KIF4A (Chromosome-associated kinesin KIF4A), Homo sapiens (entries 1 to 261 of 784)

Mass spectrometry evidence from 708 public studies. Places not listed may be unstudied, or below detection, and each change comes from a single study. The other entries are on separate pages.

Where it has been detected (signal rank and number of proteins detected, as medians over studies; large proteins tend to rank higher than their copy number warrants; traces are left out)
embryoid bodies — rank 190 of 7200 (1 study)
NALM-6 cells — rank 260 of 8100 (1 study)
1BR3-hTERT cells — rank 320 of 7400 (1 study)
LM2 cells — rank 320 of 7400 (1 study)
RC-K8 cells — rank 390 of 7800 (1 study)
KBM-7 cells — rank 380 of 7500 (1 study)
Ishikawa cells — rank 380 of 6800 (1 study)
cervical squamous cell carcinoma cells — rank 380 of 6300 (1 study)
ovarian clear cell carcinoma cells — rank 420 of 6100 (1 study)
1321N1 cells — rank 570 of 11000 (1 study)
A549 cells (Homo sapiens with Simian adenovirus Y25 with Severe acute respiratory syndrome coronavirus 2) — rank 440 of 6400 (1 study)
SNU-423 cells — rank 460 of 6600 (1 study)
MEL202 R625G-DEG cells — rank 510 of 7900 (1 study)
osteosarcoma cells — rank 490 of 7100 (1 study)
TIG-3 cells — rank 480 of 6700 (1 study)
HaCaT cells (Homo sapiens with Human alphaherpesvirus 1) — rank 500 of 5800 (1 study)
T-ALL cells — rank 590 of 7500 (1 study)
OCI-Ly1 cells — rank 640 of 7900 (1 study)
giant cell tumor of bone cells — rank 620 of 7000 (1 study)
fibroblasts (Homo sapiens with Murine respirovirus) — rank 660 of 7300 (1 study)
K029A cells — rank 660 of 6600 (1 study)
D283 Med cells — rank 820 of 9600 (1 study)
A549-hACE2 cells (Homo sapiens with Severe acute respiratory syndrome coronavirus 2) — rank 720 of 6700 (1 study)
stem cell-derived cerebral organoids — rank 660 of 5600 (1 study)
SNU-C5 cells (Homo sapiens with Escherichia coli) — rank 860 of 9100 (1 study)
MDA-MB-468 cells — rank 740 of 6700 (3 studies, 370 to 1100)
SNU-C5 cells — rank 840 of 8000 (1 study)
MDA-MB-231-LM2 cells — rank 720 of 5600 (1 study)
A549-hACE2 cells — rank 810 of 6700 (1 study)
Merkel cell carcinoma xenograft tumor (Homo sapiens with Mus musculus) — rank 1000 of 11000 (1 study)
HFFF-TERT fibroblasts (Homo sapiens with Vaccinia virus) — rank 860 of 6900 (2 studies, 770 to 960)
NCI-H929 cells — rank 970 of 8500 (1 study)
AC16 cells (Homo sapiens with Severe acute respiratory syndrome coronavirus 2) — rank 720 of 4400 (1 study)
MOLT-4 cells — rank 820 of 5600 (2 studies, 380 to 1300)
BT-20 cells — rank 990 of 8100 (1 study)
U1 cells (Homo sapiens with Human immunodeficiency virus 1) — rank 900 of 6400 (1 study)
JJN-3 cells — rank 1000 of 8400 (1 study)
HFFF-TERT fibroblasts — rank 940 of 6900 (2 studies, 880 to 1000)
cancer cell lines — rank 950 of 6900 (2 studies, 860 to 1000)
HLE-B3 cells — rank 780 of 4600 (1 study)
RCC4 cells — rank 920 of 6300 (1 study)
OCI cells — rank 620 of 2900 (1 study)
Hep3B2.1-7 cells — rank 960 of 6600 (1 study)
OECM-1 cells — rank 970 of 6700 (1 study)
T24 cells — rank 910 of 5700 (3 studies, 510 to 3100)
glioma stem cells — rank 1000 of 7000 (3 studies, 860 to 1300)
KYSE-270 cells — rank 1100 of 8300 (1 study)
Flp-In T-REx 293 cells — rank 1200 of 8300 (1 study)
HUVEC-CS cells — rank 980 of 5900 (1 study)
LS1034 cells — rank 1100 of 7900 (1 study)
ERα-CALUX cells — rank 880 of 4700 (1 study)
renal proximal tubular epithelial cells (Homo sapiens with BK polyomavirus) — rank 1100 of 7500 (1 study)
HCCLM3 cells — rank 980 of 5800 (1 study)
CHME3 cells — rank 810 of 3800 (1 study)
luminal progenitor cells — rank 1000 of 5800 (1 study)
Ewing sarcoma xenograft tumors (Homo sapiens with Mus musculus) — rank 1000 of 5600 (1 study)
C-28/I2 cells — rank 850 of 3800 (1 study)
MCF7 and T47D cells — rank 1200 of 7400 (1 study)
Huh7 cells (Homo sapiens with SARS coronavirus) — rank 1100 of 6500 (1 study)
renal proximal tubular epithelial cells — rank 1200 of 7500 (1 study)
U937 cells — rank 1000 of 5400 (6 studies, 640 to 1900)
Patu-T cells — rank 750 of 2800 (1 study)
VL-17A cells — rank 1100 of 6100 (1 study)
soleus muscle — rank 1100 of 5800 (1 study)
U2OS cells — rank 1100 of 5400 (17 studies, middle half 710 to 1800)
Panc 10.05 cells — rank 1100 of 5500 (1 study)
iPSC-derived neuronal cells — rank 1300 of 7600 (1 study)
GP2d cells — rank 1200 of 6200 (1 study)
SK-MEL-239 cells — rank 1000 of 4700 (1 study)
dorsolateral prefrontal cortex — rank 810 of 2800 (1 study)
bladder cancer cell lines — rank 1100 of 4900 (1 study)
Huh7 cells (Homo sapiens with MERS coronavirus) — rank 1300 of 6900 (1 study)
foreskin fibroblasts — rank 1300 of 7200 (1 study)
bone marrow mesenchymal stem cells — rank 1300 of 7100 (1 study)
BT-549 cells — rank 1300 of 7000 (3 studies, 680 to 2500)
293T cells (Homo sapiens with Severe acute respiratory syndrome coronavirus 2) — rank 1400 of 7600 (1 study)
PNT1A cells — rank 1200 of 5300 (1 study)
cultured cancer cells — rank 1500 of 8300 (1 study)
AsPC-1 cells — rank 1200 of 5300 (2 studies, 980 to 1400)
decidua — rank 720 of 1900 (1 study)
LNCaP AI cells — rank 1400 of 6700 (1 study)
HaCaT cells — rank 1500 of 8400 (3 studies, 460 to 2900)
COR-L24 cells — rank 1500 of 8500 (1 study)
A673 cells — rank 1300 of 5900 (2 studies, 1200 to 1400)
UM-UC-3 cells — rank 1100 of 4100 (2 studies, 610 to 1500)
SU-DIPGXIII cells — rank 870 of 2600 (1 study)
MDA-MB-435 cells — rank 770 of 2000 (1 study)
A549 cells (Homo sapiens with Human adenovirus C serotype 5) — rank 1300 of 5600 (1 study)
SKOV3-IP1 cells — rank 1400 of 6300 (1 study)
SK-BR-3 cells — rank 1300 of 5700 (2 studies, 930 to 1800)
NT2-D1 cells — rank 1300 of 4800 (1 study)
neural stem cells — rank 1700 of 8400 (2 studies, 1500 to 1900)
NCI-H1568 cells — rank 1600 of 7200 (1 study)
SU.86.86 cells — rank 1700 of 7900 (1 study)
gastric cancer cell lines — rank 1600 of 7500 (1 study)
SW480 cells — rank 1600 of 7400 (6 studies, 650 to 2300)
HAP1 cells — rank 1600 of 7100 (10 studies, middle half 860 to 1800)
NB4 cells — rank 1500 of 6000 (1 study)
A1847 cells — rank 1300 of 4400 (1 study)
naive pluripotent stem cells — rank 1300 of 4300 (1 study)
Panc-1 cells — rank 1500 of 6200 (6 studies, 640 to 2100)
vertebra bone marrow — rank 1400 of 5400 (1 study)
SW620 cells — rank 1600 of 6700 (4 studies, 830 to 2800)
T-REx-293 cells — rank 1700 of 7100 (2 studies, 1300 to 2100)
WM239A cells — rank 1700 of 7200 (1 study)
A549 cells (Homo sapiens with Influenza A virus) — rank 1700 of 7100 (4 studies, 1100 to 5800)
LS174T cells — rank 1600 of 6000 (1 study)
Huh7 cells (Homo sapiens with Severe acute respiratory syndrome coronavirus 2) — rank 1500 of 5900 (2 studies, 1500 to 1600)
A549 cells (Homo sapiens with Influenza B virus) — rank 1500 of 5300 (1 study)
BEAS-2B cells — rank 1500 of 5200 (2 studies, 1200 to 1700)
HPAC cells — rank 1600 of 6100 (1 study)
SK-MEL-28 cells — rank 2100 of 11000 (1 study)
RKO cells — rank 1600 of 6100 (6 studies, 550 to 2200)
UT-7 cells — rank 1600 of 5900 (1 study)
LS180 cells — rank 2100 of 11000 (1 study)
embryonic stem cells — rank 1700 of 7200 (5 studies, 480 to 2800)
Caco-2 cells (Homo sapiens with Severe acute respiratory syndrome coronavirus 2) — rank 1500 of 5100 (4 studies, 680 to 1800)
SUM159PT cells — rank 1600 of 5600 (5 studies, 1000 to 3400)
pelvis bone marrow — rank 1500 of 5500 (1 study)
PEO1 cells — rank 1600 of 6300 (1 study)
PLB-985 cells — rank 1600 of 5900 (1 study)
HCT116 cells — rank 1600 of 5900 (26 studies, middle half 1200 to 2200)
LN-18 cells — rank 990 of 2300 (1 study)
SKM-1 cells — rank 1600 of 6000 (1 study)
NCI-H660 cells — rank 2100 of 9500 (1 study)
glioblastoma cells — rank 1800 of 7200 (3 studies, 420 to 6800)
A549-ACE2 cells — rank 1600 of 5700 (3 studies, 650 to 2900)
OV81.2 cells — rank 1800 of 7200 (1 study)
U251 cells — rank 1700 of 6600 (2 studies, 1700 to 1800)
NB1 cells — rank 2000 of 8300 (2 studies, 920 to 3000)
MIA PaCa-2 cells — rank 1700 of 6100 (9 studies, middle half 790 to 2200)
induced pluripotent stem cells — rank 1900 of 7500 (16 studies, middle half 1500 to 3000)
urothelial cells — rank 1900 of 7500 (1 study)
urothelial cells (Homo sapiens with BK polyomavirus) — rank 1900 of 7500 (1 study)
MD55A3 cells — rank 1900 of 7700 (1 study)
SaOS-2 cells — rank 1600 of 5400 (2 studies, 1300 to 1900)
Caco-2 cells — rank 1600 of 5700 (4 studies, 1300 to 1900)
2-cell embryo — rank 1700 of 6100 (1 study)
osteoblasts — rank 1800 of 7100 (1 study)
A549-ACE2 cells (Homo sapiens with Severe acute respiratory syndrome coronavirus 2) — rank 1700 of 5700 (3 studies, 820 to 3100)
Calu-3 cells (Homo sapiens with Severe acute respiratory syndrome coronavirus 2) — rank 1900 of 7400 (3 studies, 1700 to 3300)
JeKo-1 cells — rank 1600 of 5500 (1 study)
SW1990 cells — rank 1900 of 7000 (1 study)
ML-2 cells — rank 1700 of 5800 (1 study)
BeWo b30 cells — rank 1400 of 4000 (1 study)
RS4;11 cells — rank 1700 of 5800 (1 study)
iPS cells — rank 1400 of 3800 (4 studies, 1100 to 3600)
hTERT RPE-1 cells — rank 1900 of 7100 (3 studies, 1400 to 2600)
KM12 cells — rank 1700 of 5500 (2 studies, 1400 to 1900)
blastocyst — rank 1700 of 5800 (1 study)
hESC-derived organoids — rank 1900 of 7200 (1 study)
MRC-5 cells — rank 1300 of 3500 (1 study)
DAOY cells — rank 1700 of 5900 (2 studies, 1200 to 2300)
WPMY-1 cells — rank 1300 of 3100 (1 study)
neural progenitor cells — rank 1900 of 7300 (3 studies, 1600 to 2500)
prostate cancer cells — rank 1900 of 7100 (3 studies, 1400 to 3400)
colorectal cancer organoids — rank 1800 of 6300 (2 studies, 880 to 2800)
SK-N-BE(2) cells (Homo sapiens with Human alphaherpesvirus 3) — rank 1700 of 5600 (1 study)
THP-1 cells (Homo sapiens with Semliki Forest virus) — rank 1600 of 4900 (1 study)
germinal vesicle oocytes — rank 1800 of 6000 (1 study)
tumor pericytes — rank 1700 of 5600 (1 study)
PL-21 cells — rank 1800 of 5700 (1 study)
SCC61 cells — rank 1300 of 3300 (1 study)
MM6 cells — rank 1800 of 5900 (1 study)
Ewing sarcoma cells — rank 2000 of 7300 (1 study)
HMC3 cells — rank 2100 of 8100 (2 studies)
LX-2 cells — rank 2000 of 7300 (2 studies, 2000 to 2100)
colorectal tumor — rank 2100 of 8000 (2 studies, 1800 to 2400)
HEK293T cells — rank 1800 of 5700 (36 studies, middle half 1300 to 2300)
A549 cells — rank 2000 of 6900 (21 studies, middle half 1100 to 2500)
BLM cells — rank 2100 of 7700 (1 study)
HEL92.1.7 cells — rank 1800 of 5800 (1 study)
iPSC-derived neurons — rank 2000 of 6900 (3 studies, 1800 to 3800)
fibroblasts — rank 2100 of 7300 (3 studies, 660 to 3000)
SNU-387 cells — rank 1900 of 6300 (2 studies, 590 to 3300)
iPSC-derived cardiac cells — rank 2000 of 6800 (1 study)
Mono-Mac-6 cells — rank 1900 of 6000 (1 study)
Jurkat cells — rank 2000 of 6500 (14 studies, middle half 1600 to 3000)
293T cells — rank 1800 of 5400 (2 studies, 1400 to 2200)
A375 cells — rank 1900 of 6000 (10 studies, middle half 1600 to 2000)
KG-1a cells — rank 1900 of 6000 (1 study)
THP-1 cells — rank 1900 of 5900 (10 studies, middle half 1500 to 2500)
MDA-MB-231 cells — rank 1700 of 4900 (29 studies, middle half 1000 to 2400)
SET-2 cells — rank 1900 of 5900 (1 study)
SIG-M5 cells — rank 1900 of 5800 (1 study)
Ramos cells — rank 1900 of 5500 (4 studies, 780 to 2700)
dermal microvascular endothelial cells — rank 2000 of 6700 (2 studies, 1900 to 2200)
AC16 cells — rank 2000 of 6500 (2 studies)
SCC13 cells — rank 1700 of 4400 (1 study)
OVCAR-3 cells — rank 2400 of 8700 (2 studies, 1400 to 3300)
U-87 MG cells — rank 2300 of 7900 (2 studies, 1500 to 3100)
SD-1 cells — rank 1900 of 5700 (1 study)
neural stem cell spheroids — rank 1300 of 2600 (1 study)
MAST109 cells — rank 2400 of 8700 (1 study)
LPS141 cells — rank 2100 of 6600 (1 study)
KG-1 cells — rank 2000 of 6000 (1 study)
H460 cells — rank 2100 of 6500 (1 study)
Flp-In 293 cells — rank 2300 of 7700 (1 study)
EA.hy926 cells — rank 2300 of 7900 (2 studies, 2000 to 2600)
GAMG cells — rank 2200 of 7000 (2 studies, 800 to 3600)
MKN45 cells — rank 1300 of 2400 (1 study)
JHOC-5 cells — rank 2200 of 6900 (2 studies, 2000 to 2400)
HEK293 Flp-In cells — rank 2400 of 8400 (1 study)
T47D cells — rank 2000 of 5700 (4 studies, 620 to 3100)
SQ20B cells — rank 1500 of 3200 (1 study)
HL-60 cells — rank 2000 of 5500 (4 studies, 1200 to 3100)
Burkitt lymphoma tumor — rank 1900 of 4900 (1 study)
NCI-H1975 cells — rank 2000 of 5500 (2 studies, 1900 to 2100)
H1299 cells — rank 2300 of 7300 (3 studies, 1800 to 2800)
MO3.13 cells — rank 1300 of 2400 (2 studies, 1100 to 1600)
SK-N-BE(2) cells — rank 2200 of 6600 (2 studies, 1700 to 2600)
glioblastoma stem cells — rank 1600 of 3400 (1 study)
CHP-212 cells — rank 1200 of 1900 (1 study)
PANC-1 and stellate cell co-culture — rank 1300 of 2200 (1 study)
Mast97 cells — rank 2600 of 8700 (1 study)
A549 cells (Homo sapiens with Severe acute respiratory syndrome coronavirus 2) — rank 1900 of 4500 (3 studies, 1200 to 2100)
EOL-1 cells — rank 2100 of 5900 (1 study)
MCF-7 cells — rank 2200 of 6400 (19 studies, middle half 1500 to 2600)
Hs 578T cells — rank 2100 of 5600 (2 studies, 1200 to 3000)
cultured breast cell line — rank 2300 of 6900 (1 study)
KCNR cells — rank 2600 of 8700 (1 study)
TT cells — rank 2500 of 8100 (1 study)
OV231 cells — rank 2400 of 7200 (1 study)
SW480 and SW620 cells — rank 1700 of 3700 (1 study)
KMS-34 cells — rank 1900 of 4700 (1 study)
JSQ-3 cells — rank 1600 of 3300 (1 study)
AMO-1 cells — rank 1500 of 2600 (1 study)
HSMM-C3 cells — rank 1800 of 4100 (1 study)
urothelial tumoroids — rank 1800 of 3800 (1 study)
ABC-1 cells — rank 1600 of 3300 (1 study)
colon cancer cells — rank 2200 of 6100 (1 study)
RPMI-8226 cells — rank 2200 of 6200 (2 studies, 1400 to 3100)
SH-SY5Y cells — rank 2500 of 7500 (11 studies, middle half 2200 to 3100)
MFM223 and MDA-MB-231 cells — rank 2400 of 6900 (1 study)
HEK293 cells — rank 2200 of 6000 (38 studies, middle half 1300 to 2800)
MM.1S cells — rank 2200 of 5900 (5 studies, 690 to 4300)
IGROV1 cells — rank 2100 of 5200 (1 study)
pancreatic cancer cells — rank 2400 of 7000 (2 studies, 2400 to 2500)
Calu-3 cells — rank 2500 of 7400 (2 studies, 1900 to 3200)
OCI-AML5 cells — rank 2200 of 5900 (1 study)
K562 cells — rank 2300 of 6200 (20 studies, middle half 1600 to 2900)
H4 cells — rank 2100 of 5100 (1 study)
skeletal muscle fibers — rank 1400 of 2400 (1 study)
BJ-5ta cells — rank 2300 of 6400 (1 study)
HSC-6 cells — rank 1700 of 3200 (1 study)
H441 cells — rank 2600 of 7600 (3 studies, 1900 to 2700)
HFFF2 cells (Homo sapiens with Human betaherpesvirus 5) — rank 2500 of 6800 (1 study)
bone marrow stromal stem cells — rank 1800 of 3700 (1 study)
OCI-AML2 cells — rank 2200 of 5200 (2 studies, 2100 to 2200)
iPSC-derived astrocytes (Homo sapiens with JC polyomavirus) — rank 2600 of 7600 (1 study)
A-498 cells — rank 2600 of 7400 (1 study)
H9 embryonic stem cells — rank 2000 of 4600 (1 study)
mesenchymal stem cells — rank 2500 of 6900 (2 studies, 2200 to 2800)
Huh1 cells — rank 2300 of 5900 (2 studies, 1600 to 3000)
A431 cells — rank 2700 of 8000 (2 studies, 2400 to 3000)
cancer-associated fibroblasts — rank 2400 of 6400 (1 study)
Huh7 cells — rank 2600 of 7400 (9 studies, middle half 1600 to 3000)
HT-29 cells — rank 2800 of 8300 (4 studies, 190 to 3600)
DU145 cells — rank 2400 of 6000 (1 study)
neuroblastoma cells — rank 1900 of 3800 (1 study)
podocytes — rank 1700 of 2900 (1 study)